Title: PHF2 (PHD finger protein 2), Sus scrofa [F1SUD5]

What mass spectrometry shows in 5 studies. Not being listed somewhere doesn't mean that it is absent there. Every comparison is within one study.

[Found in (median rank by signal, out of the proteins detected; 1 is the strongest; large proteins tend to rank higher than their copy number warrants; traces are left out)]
- granulosa cells | no. 1200 of 4300 (1 study)
- lung | no. 3600 of 6100 (1 study)
- pancreas | no. 3700 of 6500 (2 studies, 3200 to 4200)
- pancreatic ductal organoids | no. 4600 of 8300 (1 study)